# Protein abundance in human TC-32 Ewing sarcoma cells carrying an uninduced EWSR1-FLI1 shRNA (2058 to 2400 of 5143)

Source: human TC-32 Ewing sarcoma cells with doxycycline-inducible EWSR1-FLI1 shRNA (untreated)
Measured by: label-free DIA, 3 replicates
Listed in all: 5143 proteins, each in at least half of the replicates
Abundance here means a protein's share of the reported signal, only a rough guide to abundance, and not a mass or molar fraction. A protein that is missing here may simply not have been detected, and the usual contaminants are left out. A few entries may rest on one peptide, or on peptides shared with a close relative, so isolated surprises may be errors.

ATP6V0D1 V-type proton ATPase subunit d 1 [P61421]; 52 ppm
JPT1 Jupiter microtubule associated homolog 1 [Q9UK76]; 52 ppm
ECI1 Enoyl-CoA delta isomerase 1, mitochondrial [P42126]; 52 ppm
DDX50 ATP-dependent RNA helicase DDX50 [Q9BQ39]; 52 ppm
SPN Leukosialin [P16150]; 52 ppm
ERC1 ELKS/Rab6-interacting/CAST family member 1 [Q8IUD2]; 52 ppm
CLTA Clathrin light chain A [P09496]; 52 ppm
PRKAA1 5'-AMP-activated protein kinase catalytic subunit alpha-1 [Q13131]; 52 ppm
SLC25A22 Mitochondrial glutamate carrier 1 [Q9H936]; 52 ppm
AAK1 AP2-associated protein kinase 1 [Q2M2I8]; 52 ppm
QTRT1 Queuine tRNA-ribosyltransferase catalytic subunit 1 [Q9BXR0]; 52 ppm
MAGI3 Membrane-associated guanylate kinase, WW and PDZ domain-containing protein 3 [Q5TCQ9]; 52 ppm
FAF1 FAS-associated factor 1 [Q9UNN5]; 52 ppm
ADAM15 Disintegrin and metalloproteinase domain-containing protein 15 [Q13444]; 52 ppm
BIRC6 Dual E2 ubiquitin-conjugating enzyme/E3 ubiquitin-protein ligase BIRC6 [Q9NR09]; 52 ppm
JUP Junction plakoglobin [P14923]; 52 ppm
GORASP2 Golgi reassembly-stacking protein 2 [Q9H8Y8]; 52 ppm
SPR Sepiapterin reductase [P35270]; 52 ppm
ORC3 Origin recognition complex subunit 3 [Q9UBD5]; 52 ppm
M6PR Cation-dependent mannose-6-phosphate receptor [P20645]; 52 ppm
MRPS22 Small ribosomal subunit protein mS22 [P82650]; 52 ppm
TOMM34 Mitochondrial import receptor subunit TOM34 [Q15785]; 52 ppm
PTPN1 Tyrosine-protein phosphatase non-receptor type 1 [P18031]; 52 ppm
ATG3 Ubiquitin-like-conjugating enzyme ATG3 [Q9NT62]; 52 ppm
TM9SF4 Transmembrane 9 superfamily member 4 [Q92544]; 52 ppm
NUDT4 Diphosphoinositol polyphosphate phosphohydrolase 2 [Q9NZJ9]; 52 ppm
DIABLO Diablo IAP-binding mitochondrial protein [Q9NR28]; 52 ppm
NIF3L1 NIF3-like protein 1 [Q9GZT8]; 51 ppm
MIA3 Transport and Golgi organization protein 1 homolog [Q5JRA6]; 51 ppm
GTF2F2 General transcription factor IIF subunit 2 [P13984]; 51 ppm
TMEM165 Putative divalent cation/proton antiporter TMEM165 [Q9HC07]; 51 ppm
PBDC1 Protein PBDC1 [Q9BVG4]; 51 ppm
CARM1 Histone-arginine methyltransferase CARM1 [Q86X55]; 51 ppm
ZW10 Centromere/kinetochore protein zw10 homolog [O43264]; 51 ppm
PPP4R3A Serine/threonine-protein phosphatase 4 regulatory subunit 3A [Q6IN85]; 51 ppm
NUP58 Nucleoporin p58/p45 [Q9BVL2]; 51 ppm
CLNS1A Methylosome subunit pICln [P54105]; 51 ppm
RNASEH2A Ribonuclease H2 subunit A [O75792]; 51 ppm
POLR2E DNA-directed RNA polymerases I, II, and III subunit RPABC1 [P19388]; 51 ppm
DES Desmin [P17661]; 51 ppm
NUP43 Nucleoporin Nup43 [Q8NFH3]; 51 ppm
DCTN4 Dynactin subunit 4 [Q9UJW0]; 51 ppm
SAR1B Small COPII coat GTPase SAR1B [Q9Y6B6]; 51 ppm
ECI2 Enoyl-CoA delta isomerase 2 [O75521]; 51 ppm
HEXB Beta-hexosaminidase subunit beta [P07686]; 51 ppm
TLR2 Toll-like receptor 2 [O60603]; 51 ppm
CDK5RAP3 CDK5 regulatory subunit-associated protein 3 [Q96JB5]; 51 ppm
CHCHD3 MICOS complex subunit MIC19 [Q9NX63]; 51 ppm
KAT7 Histone acetyltransferase KAT7 [O95251]; 51 ppm
DENR Density-regulated protein [O43583]; 51 ppm
CELF1 CUGBP Elav-like family member 1 [Q92879]; 51 ppm
SARS2 Serine--tRNA ligase, mitochondrial [Q9NP81]; 51 ppm
MICAL1 [F-actin]-monooxygenase MICAL1 [Q8TDZ2]; 51 ppm
CCNY Cyclin-Y [Q8ND76]; 51 ppm
MPRIP Myosin phosphatase Rho-interacting protein [Q6WCQ1]; 51 ppm
EXOSC7 Exosome complex component RRP42 [Q15024]; 50 ppm
MANF Mesencephalic astrocyte-derived neurotrophic factor [P55145]; 50 ppm
AFG2B ATPase family gene 2 protein homolog B [Q9BVQ7]; 50 ppm
HSPA14 Heat shock 70 kDa protein 14 [Q0VDF9]; 50 ppm
ATP6V1H V-type proton ATPase subunit H [Q9UI12]; 50 ppm
HCCS Holocytochrome c-type synthase [P53701]; 50 ppm
MRPL15 Large ribosomal subunit protein uL15m [Q9P015]; 50 ppm
TNRC6B Trinucleotide repeat-containing gene 6B protein [Q9UPQ9]; 50 ppm
VRK2 Serine/threonine-protein kinase VRK2 [Q86Y07]; 50 ppm
XPO4 Exportin-4 [Q9C0E2]; 50 ppm
ARL2 ADP-ribosylation factor-like protein 2 [P36404]; 50 ppm
IFT122 Intraflagellar transport protein 122 homolog [Q9HBG6]; 50 ppm
SRSF10 Serine/arginine-rich splicing factor 10 [O75494]; 50 ppm
STX11 Syntaxin-11 [O75558]; 50 ppm
MAN1A2 Mannosyl-oligosaccharide 1,2-alpha-mannosidase IB [O60476]; 50 ppm
SNRPB2 U2 small nuclear ribonucleoprotein B'' [P08579]; 50 ppm
WDR82 WD repeat-containing protein 82 [Q6UXN9]; 50 ppm
SHTN1 Shootin-1 [A0MZ66]; 50 ppm
SSR3 Translocon-associated protein subunit gamma [Q9UNL2]; 50 ppm
GNB4 Guanine nucleotide-binding protein subunit beta-4 [Q9HAV0]; 50 ppm
MYDGF Myeloid-derived growth factor [Q969H8]; 50 ppm
SIN3A Paired amphipathic helix protein Sin3a [Q96ST3]; 50 ppm
YTHDF3 YTH domain-containing family protein 3 [Q7Z739]; 50 ppm
RIOK2 Serine/threonine-protein kinase RIO2 [Q9BVS4]; 50 ppm
COL6A3 Collagen alpha-3(VI) chain [P12111]; 50 ppm
GUK1 Guanylate kinase [Q16774]; 50 ppm
PUM3 Pumilio homolog 3 [Q15397]; 50 ppm
CUL2 Cullin-2 [Q13617]; 50 ppm
CRYAB Alpha-crystallin B chain [P02511]; 50 ppm
HOOK3 Protein Hook homolog 3 [Q86VS8]; 49 ppm
TNC Tenascin [P24821]; 49 ppm
HEATR5B HEAT repeat-containing protein 5B [Q9P2D3]; 49 ppm
GLDC Glycine dehydrogenase (decarboxylating), mitochondrial [P23378]; 49 ppm
AKAP8 A-kinase anchor protein 8 [O43823]; 49 ppm
GEMIN4 Gem-associated protein 4 [P57678]; 49 ppm
POLR1A DNA-directed RNA polymerase I subunit RPA1 [O95602]; 49 ppm
PFDN4 Prefoldin subunit 4 [Q9NQP4]; 49 ppm
DNAJC8 DnaJ homolog subfamily C member 8 [O75937]; 49 ppm
SLC16A1 Monocarboxylate transporter 1 [P53985]; 49 ppm
LSM7 U6 snRNA-associated Sm-like protein LSm7 [Q9UK45]; 49 ppm
MRPL44 Large ribosomal subunit protein mL44 [Q9H9J2]; 49 ppm
WDR5 WD repeat-containing protein 5 [P61964]; 49 ppm
COBLL1 Cordon-bleu protein-like 1 [Q53SF7]; 49 ppm
ADGRE5 Adhesion G protein-coupled receptor E5 [P48960]; 49 ppm
CDK4 Cyclin-dependent kinase 4 [P11802]; 49 ppm
TGFBR1 TGF-beta receptor type-1 [P36897]; 49 ppm
MRPL13 Large ribosomal subunit protein uL13m [Q9BYD1]; 49 ppm
ARF6 ADP-ribosylation factor 6 [P62330]; 49 ppm
EMSY BRCA2-interacting transcriptional repressor EMSY [Q7Z589]; 49 ppm
RCN1 Reticulocalbin-1 [Q15293]; 49 ppm
ZPR1 Zinc finger protein ZPR1 [O75312]; 49 ppm
WDR48 WD repeat-containing protein 48 [Q8TAF3]; 49 ppm
SLK STE20-like serine/threonine-protein kinase [Q9H2G2]; 48 ppm
CCDC158 Coiled-coil domain-containing protein 158 [Q5M9N0]; 48 ppm
EMILIN1 EMILIN-1 [Q9Y6C2]; 48 ppm
CDKN2AIP CDKN2A-interacting protein [Q9NXV6]; 48 ppm
RFC3 Replication factor C subunit 3 [P40938]; 48 ppm
PDXK Pyridoxal kinase [O00764]; 48 ppm
KMO Kynurenine 3-monooxygenase [O15229]; 48 ppm
QKI KH domain-containing RNA-binding protein QKI [Q96PU8]; 48 ppm
CFDP1 Craniofacial development protein 1 [Q9UEE9]; 48 ppm
DNAJC11 DnaJ homolog subfamily C member 11 [Q9NVH1]; 48 ppm
OSBP Oxysterol-binding protein 1 [P22059]; 48 ppm
SCYL1 N-terminal kinase-like protein [Q96KG9]; 48 ppm
POLR1B DNA-directed RNA polymerase I subunit RPA2 [Q9H9Y6]; 48 ppm
RABEP1 Rab GTPase-binding effector protein 1 [Q15276]; 48 ppm
NUP88 Nuclear pore complex protein Nup88 [Q99567]; 48 ppm
ZC3H18 Zinc finger CCCH domain-containing protein 18 [Q86VM9]; 48 ppm
HMBS Porphobilinogen deaminase [P08397]; 48 ppm
NIPBL Nipped-B-like protein [Q6KC79]; 48 ppm
MRPL3 Large ribosomal subunit protein uL3m [P09001]; 48 ppm
NIT1 Deaminated glutathione amidase [Q86X76]; 47 ppm
TBC1D5 TBC1 domain family member 5 [Q92609]; 47 ppm
AAAS Aladin [Q9NRG9]; 47 ppm
TPP1 Tripeptidyl-peptidase 1 [O14773]; 47 ppm
ATRX Transcriptional regulator ATRX [P46100]; 47 ppm
CPT2 Carnitine O-palmitoyltransferase 2, mitochondrial [P23786]; 47 ppm
TMEM70 Transmembrane protein 70, mitochondrial [Q9BUB7]; 47 ppm
ACAA1 3-ketoacyl-CoA thiolase, peroxisomal [P09110]; 47 ppm
MRPS23 Small ribosomal subunit protein mS23 [Q9Y3D9]; 47 ppm
ELP2 Elongator complex protein 2 [Q6IA86]; 47 ppm
RALGAPB Ral GTPase-activating protein subunit beta [Q86X10]; 47 ppm
HMGN1 Non-histone chromosomal protein HMG-14 [P05114]; 47 ppm
CRYBG3 Very large A-kinase anchor protein [Q68DQ2]; 47 ppm
UBQLN4 Ubiquilin-4 [Q9NRR5]; 47 ppm
CTR9 RNA polymerase-associated protein CTR9 homolog [Q6PD62]; 47 ppm
POLR3C DNA-directed RNA polymerase III subunit RPC3 [Q9BUI4]; 47 ppm
SNX18 Sorting nexin-18 [Q96RF0]; 47 ppm
WDR18 WD repeat-containing protein 18 [Q9BV38]; 47 ppm
MCCC1 Methylcrotonoyl-CoA carboxylase subunit alpha, mitochondrial [Q96RQ3]; 47 ppm
UACA Uveal autoantigen with coiled-coil domains and ankyrin repeats [Q9BZF9]; 47 ppm
MPDU1 Mannose-P-dolichol utilization defect 1 protein [O75352]; 47 ppm
SEH1L Nucleoporin SEH1 [Q96EE3]; 47 ppm
PXDN Peroxidasin homolog [Q92626]; 47 ppm
PDCL3 Phosducin-like protein 3 [Q9H2J4]; 47 ppm
ATP11C Phospholipid-transporting ATPase IG [Q8NB49]; 47 ppm
RBM28 RNA-binding protein 28 [Q9NW13]; 47 ppm
MRPS18A Large ribosomal subunit protein mL66 [Q9NVS2]; 47 ppm
PHF6 PHD finger protein 6 [Q8IWS0]; 47 ppm
VTA1 Vacuolar protein sorting-associated protein VTA1 homolog [Q9NP79]; 47 ppm
PLOD3 Multifunctional procollagen lysine hydroxylase and glycosyltransferase LH3 [O60568]; 47 ppm
ATL2 Atlastin-2 [Q8NHH9]; 46 ppm
RRP9 U3 small nucleolar RNA-interacting protein 2 [O43818]; 46 ppm
YKT6 Synaptobrevin homolog YKT6 [O15498]; 46 ppm
RBM15B Putative RNA-binding protein 15B [Q8NDT2]; 46 ppm
NOB1 RNA-binding protein NOB1 [Q9ULX3]; 46 ppm
NSA2 Ribosome biogenesis protein NSA2 homolog [O95478]; 46 ppm
RNF40 E3 ubiquitin-protein ligase BRE1B [O75150]; 46 ppm
ABCF3 ATP-binding cassette sub-family F member 3 [Q9NUQ8]; 46 ppm
GSDMD Gasdermin-D [P57764]; 46 ppm
MESD LRP chaperone MESD [Q14696]; 46 ppm
ZC3H4 Zinc finger CCCH domain-containing protein 4 [Q9UPT8]; 46 ppm
ADD3 Gamma-adducin [Q9UEY8]; 46 ppm
FXN Frataxin, mitochondrial [Q16595]; 46 ppm
MTMR6 Phosphatidylinositol-3,5-bisphosphate 3-phosphatase MTMR6 [Q9Y217]; 46 ppm
POLD2 DNA polymerase delta subunit 2 [P49005]; 46 ppm
ERO1A ERO1-like protein alpha [Q96HE7]; 46 ppm
ELOB Elongin-B [Q15370]; 46 ppm
GGCT Gamma-glutamylcyclotransferase [O75223]; 46 ppm
ERLIN1 Erlin-1 [O75477]; 46 ppm
KHDRBS3 KH domain-containing, RNA-binding, signal transduction-associated protein 3 [O75525]; 46 ppm
MRPS27 Small ribosomal subunit protein mS27 [Q92552]; 46 ppm
DHX36 ATP-dependent DNA/RNA helicase DHX36 [Q9H2U1]; 46 ppm
NDUFA2 NADH dehydrogenase [ubiquinone] 1 alpha subcomplex subunit 2 [O43678]; 46 ppm
MRE11 Double-strand break repair protein MRE11 [P49959]; 46 ppm
LRRC41 Leucine-rich repeat-containing protein 41 [Q15345]; 46 ppm
COX7A2 Cytochrome c oxidase subunit 7A2, mitochondrial [P14406]; 45 ppm
NTMT1 N-terminal Xaa-Pro-Lys N-methyltransferase 1 [Q9BV86]; 45 ppm
RAB11A Ras-related protein Rab-11A [P62491]; 45 ppm
CHAF1A Chromatin assembly factor 1 subunit A [Q13111]; 45 ppm
SEPHS1 Selenide, water dikinase 1 [P49903]; 45 ppm
SACM1L Phosphatidylinositol-3-phosphatase SAC1 [Q9NTJ5]; 45 ppm
RPTOR Regulatory-associated protein of mTOR [Q8N122]; 45 ppm
RPRD1B Regulation of nuclear pre-mRNA domain-containing protein 1B [Q9NQG5]; 45 ppm
TK1 Thymidine kinase, cytosolic [P04183]; 45 ppm
LDLR Low-density lipoprotein receptor [P01130]; 45 ppm
REEP5 Receptor expression-enhancing protein 5 [Q00765]; 45 ppm
PRPSAP2 Phosphoribosyl pyrophosphate synthase-associated protein 2 [O60256]; 45 ppm
IK Protein Red [Q13123]; 45 ppm
SRPK1 SRSF protein kinase 1 [Q96SB4]; 45 ppm
USP47 Ubiquitin carboxyl-terminal hydrolase 47 [Q96K76]; 45 ppm
KIF4A Chromosome-associated kinesin KIF4A [O95239]; 45 ppm
DOCK10 Dedicator of cytokinesis protein 10 [Q96BY6]; 45 ppm
NDUFS8 NADH dehydrogenase [ubiquinone] iron-sulfur protein 8, mitochondrial [O00217]; 45 ppm
RPP30 Ribonuclease P protein subunit p30 [P78346]; 45 ppm
H1-0 Histone H1.0 [P07305]; 45 ppm
ARHGEF7 Rho guanine nucleotide exchange factor 7 [Q14155]; 45 ppm
DHX34 Probable ATP-dependent RNA helicase DHX34 [Q14147]; 44 ppm
PRKRA Interferon-inducible double-stranded RNA-dependent protein kinase activator A [O75569]; 44 ppm
CHD5 Chromodomain-helicase-DNA-binding protein 5 [Q8TDI0]; 44 ppm
NEMF Ribosome quality control complex subunit NEMF [O60524]; 44 ppm
SNRPF Small nuclear ribonucleoprotein F [P62306]; 44 ppm
POLR1C DNA-directed RNA polymerases I and III subunit RPAC1 [O15160]; 44 ppm
CORO7 Coronin-7 [P57737]; 44 ppm
BRI3BP BRI3-binding protein [Q8WY22]; 44 ppm
CALD1 Caldesmon [Q05682]; 44 ppm
TCIRG1 V-type proton ATPase 116 kDa subunit a 3 [Q13488]; 44 ppm
PSMD10 26S proteasome non-ATPase regulatory subunit 10 [O75832]; 44 ppm
IVNS1ABP Influenza virus NS1A-binding protein [Q9Y6Y0]; 44 ppm
BAG2 BAG family molecular chaperone regulator 2 [O95816]; 44 ppm
MTHFSD Methenyltetrahydrofolate synthase domain-containing protein [Q2M296]; 44 ppm
DCXR L-xylulose reductase [Q7Z4W1]; 44 ppm
FADS1 Acyl-CoA (8-3)-desaturase [O60427]; 44 ppm
VHL von Hippel-Lindau disease tumor suppressor [P40337]; 44 ppm
PDLIM7 PDZ and LIM domain protein 7 [Q9NR12]; 44 ppm
MDC1 Mediator of DNA damage checkpoint protein 1 [Q14676]; 44 ppm
EIF2B1 Translation initiation factor eIF2B subunit alpha [Q14232]; 44 ppm
GNE Bifunctional UDP-N-acetylglucosamine 2-epimerase/N-acetylmannosamine kinase [Q9Y223]; 44 ppm
TFAM Transcription factor A, mitochondrial [Q00059]; 44 ppm
COX6C Cytochrome c oxidase subunit 6C [P09669]; 44 ppm
CUL4A Cullin-4A [Q13619]; 44 ppm
TRIM5 Tripartite motif-containing protein 5 [Q9C035]; 44 ppm
ARHGAP31 Rho GTPase-activating protein 31 [Q2M1Z3]; 43 ppm
RAB34 Ras-related protein Rab-34 [Q9BZG1]; 43 ppm
RTF1 RNA polymerase-associated protein RTF1 homolog [Q92541]; 43 ppm
CEP192 Centrosomal protein of 192 kDa [Q8TEP8]; 43 ppm
LSM4 U6 snRNA-associated Sm-like protein LSm4 [Q9Y4Z0]; 43 ppm
PDCD5 Programmed cell death protein 5 [O14737]; 43 ppm
GNPAT Dihydroxyacetone phosphate acyltransferase [O15228]; 43 ppm
PACSIN2 Protein kinase C and casein kinase substrate in neurons protein 2 [Q9UNF0]; 43 ppm
GALNT7 N-acetylgalactosaminyltransferase 7 [Q86SF2]; 43 ppm
SEC16A Protein transport protein Sec16A [O15027]; 43 ppm
PTRH2 Peptidyl-tRNA hydrolase 2, mitochondrial [Q9Y3E5]; 43 ppm
MRPS5 Small ribosomal subunit protein uS5m [P82675]; 43 ppm
MFF Mitochondrial fission factor [Q9GZY8]; 43 ppm
MRPL9 Large ribosomal subunit protein bL9m [Q9BYD2]; 43 ppm
TSPYL5 Testis-specific Y-encoded-like protein 5 [Q86VY4]; 43 ppm
ZC3H14 Zinc finger CCCH domain-containing protein 14 [Q6PJT7]; 43 ppm
ABCD1 ATP-binding cassette sub-family D member 1 [P33897]; 43 ppm
ASPH Aspartyl/asparaginyl beta-hydroxylase [Q12797]; 43 ppm
YTHDC2 3'-5' RNA helicase YTHDC2 [Q9H6S0]; 43 ppm
WDR36 WD repeat-containing protein 36 [Q8NI36]; 43 ppm
LRATD2 Protein LRATD2 [Q96KN1]; 42 ppm
SOAT1 Sterol O-acyltransferase 1 [P35610]; 42 ppm
DFFA DNA fragmentation factor subunit alpha [O00273]; 42 ppm
PPRC1 Peroxisome proliferator-activated receptor gamma coactivator-related protein 1 [Q5VV67]; 42 ppm
LAS1L Ribosomal biogenesis protein LAS1L [Q9Y4W2]; 42 ppm
NOP14 Nucleolar protein 14 [P78316]; 42 ppm
CWF19L1 CWF19-like protein 1 [Q69YN2]; 42 ppm
KANK3 KN motif and ankyrin repeat domain-containing protein 3 [Q6NY19]; 42 ppm
TMEM30A Cell cycle control protein 50A [Q9NV96]; 42 ppm
PPIG Peptidyl-prolyl cis-trans isomerase G [Q13427]; 42 ppm
PRCP Lysosomal Pro-X carboxypeptidase [P42785]; 42 ppm
NCAPD3 Condensin-2 complex subunit D3 [P42695]; 42 ppm
ADISSP Adipose-secreted signaling protein [Q9GZN8]; 42 ppm
CLPB Mitochondrial disaggregase [Q9H078]; 42 ppm
VAC14 Protein VAC14 homolog [Q08AM6]; 42 ppm
FECH Ferrochelatase, mitochondrial [P22830]; 42 ppm
WHRN Whirlin [Q9P202]; 42 ppm
NRBP1 Nuclear receptor-binding protein [Q9UHY1]; 42 ppm
AKR1B10 Aldo-keto reductase family 1 member B10 [O60218]; 42 ppm
GLB1 Beta-galactosidase [P16278]; 42 ppm
ARIH1 E3 ubiquitin-protein ligase ARIH1 [Q9Y4X5]; 42 ppm
VPS45 Vacuolar protein sorting-associated protein 45 [Q9NRW7]; 42 ppm
ZNF428 Zinc finger protein 428 [Q96B54]; 42 ppm
ISG15 Ubiquitin-like protein ISG15 [P05161]; 42 ppm
GNS N-acetylglucosamine-6-sulfatase [P15586]; 42 ppm
WBP11 WW domain-binding protein 11 [Q9Y2W2]; 42 ppm
GCFC2 Intron Large complex component GCFC2 [P16383]; 42 ppm
CASP3 Caspase-3 [P42574]; 41 ppm
PUS7 Pseudouridylate synthase 7 homolog [Q96PZ0]; 41 ppm
MMS19 MMS19 nucleotide excision repair protein homolog [Q96T76]; 41 ppm
SPAG5 Sperm-associated antigen 5 [Q96R06]; 41 ppm
CDC42BPB Serine/threonine-protein kinase MRCK beta [Q9Y5S2]; 41 ppm
ILKAP Integrin-linked kinase-associated serine/threonine phosphatase 2C [Q9H0C8]; 41 ppm
RASGRP4 RAS guanyl-releasing protein 4 [Q8TDF6]; 41 ppm
IVD Isovaleryl-CoA dehydrogenase, mitochondrial [P26440]; 41 ppm
NPM3 Nucleoplasmin-3 [O75607]; 41 ppm
TSG101 Tumor susceptibility gene 101 protein [Q99816]; 41 ppm
RNF20 E3 ubiquitin-protein ligase BRE1A [Q5VTR2]; 41 ppm
SEC24B Protein transport protein Sec24B [O95487]; 41 ppm
ESYT2 Extended synaptotagmin-2 [A0FGR8]; 41 ppm
NCSTN Nicastrin [Q92542]; 41 ppm
SLFN11 Schlafen family member 11 [Q7Z7L1]; 41 ppm
SCAMP2 Secretory carrier-associated membrane protein 2 [O15127]; 41 ppm
GTF2B Transcription initiation factor IIB [Q00403]; 41 ppm
CRYZ Quinone oxidoreductase [Q08257]; 41 ppm
MPI Mannose-6-phosphate isomerase [P34949]; 41 ppm
ANKHD1 Ankyrin repeat and KH domain-containing protein 1 [Q8IWZ3]; 41 ppm
CROCC Rootletin [Q5TZA2]; 41 ppm
ERF ETS domain-containing transcription factor ERF [P50548]; 41 ppm
SMC5 Structural maintenance of chromosomes protein 5 [Q8IY18]; 41 ppm
PPAN Suppressor of SWI4 1 homolog [Q9NQ55]; 41 ppm
CHCHD1 Small ribosomal subunit protein mS37 [Q96BP2]; 41 ppm
TEX10 Testis-expressed protein 10 [Q9NXF1]; 41 ppm
APOOL MICOS complex subunit MIC27 [Q6UXV4]; 40 ppm
DERL1 Derlin-1 [Q9BUN8]; 40 ppm
SPTLC1 Serine palmitoyltransferase 1 [O15269]; 40 ppm
PHIP PH-interacting protein [Q8WWQ0]; 40 ppm
PREB Guanine nucleotide-exchange factor SEC12 [Q9HCU5]; 40 ppm
BPTF Nucleosome-remodeling factor subunit BPTF [Q12830]; 40 ppm
OVCA2 Esterase OVCA2 [Q8WZ82]; 40 ppm
UQCRB Cytochrome b-c1 complex subunit 7 [P14927]; 40 ppm
VIL1 Villin-1 [P09327]; 40 ppm
PCID2 PCI domain-containing protein 2 [Q5JVF3]; 40 ppm
GSK3B Glycogen synthase kinase-3 beta [P49841]; 40 ppm
GAMT Guanidinoacetate N-methyltransferase [Q14353]; 40 ppm
DNAJC10 DnaJ homolog subfamily C member 10 [Q8IXB1]; 40 ppm
NSMCE3 Non-structural maintenance of chromosomes element 3 homolog [Q96MG7]; 40 ppm
GNA11 Guanine nucleotide-binding protein subunit alpha-11 [P29992]; 40 ppm
TXLNG Gamma-taxilin [Q9NUQ3]; 40 ppm
FRG1 Protein FRG1 [Q14331]; 40 ppm
MRPL22 Large ribosomal subunit protein uL22m [Q9NWU5]; 40 ppm
ZNF598 E3 ubiquitin-protein ligase ZNF598 [Q86UK7]; 40 ppm
JMJD6 Bifunctional arginine demethylase and lysyl-hydroxylase JMJD6 [Q6NYC1]; 40 ppm
EXOSC8 Exosome complex component RRP43 [Q96B26]; 40 ppm
PHKA2 Phosphorylase b kinase regulatory subunit alpha, liver isoform [P46019]; 40 ppm
ATP2C1 Calcium-transporting ATPase type 2C member 1 [P98194]; 40 ppm
MRPS18B Small ribosomal subunit protein mS40 [Q9Y676]; 40 ppm
IRF2BP2 Interferon regulatory factor 2-binding protein 2 [Q7Z5L9]; 40 ppm
P3H1 Prolyl 3-hydroxylase 1 [Q32P28]; 40 ppm
ANK3 Ankyrin-3 [Q12955]; 40 ppm
LARP4 La-related protein 4 [Q71RC2]; 40 ppm
ADI1 Acireductone dioxygenase [Q9BV57]; 39 ppm
MRPS26 Small ribosomal subunit protein mS26 [Q9BYN8]; 39 ppm
MLKL Mixed lineage kinase domain-like protein [Q8NB16]; 39 ppm
UBXN4 UBX domain-containing protein 4 [Q92575]; 39 ppm
MAN2B1 Lysosomal alpha-mannosidase [O00754]; 39 ppm
PRP4K Serine/threonine-protein kinase PRP4 homolog [Q13523]; 39 ppm
MYOF Myoferlin [Q9NZM1]; 39 ppm
RMDN1 Regulator of microtubule dynamics protein 1 [Q96DB5]; 39 ppm
NMD3 60S ribosomal export protein NMD3 [Q96D46]; 39 ppm
YRDC Threonylcarbamoyl-AMP synthase [Q86U90]; 39 ppm
MRPL21 Large ribosomal subunit protein bL21m [Q7Z2W9]; 39 ppm
MRPS31 Small ribosomal subunit protein mS31 [Q92665]; 39 ppm
EIF2D Eukaryotic translation initiation factor 2D [P41214]; 39 ppm
PC Pyruvate carboxylase, mitochondrial [P11498]; 39 ppm
GCDH Glutaryl-CoA dehydrogenase, mitochondrial [Q92947]; 39 ppm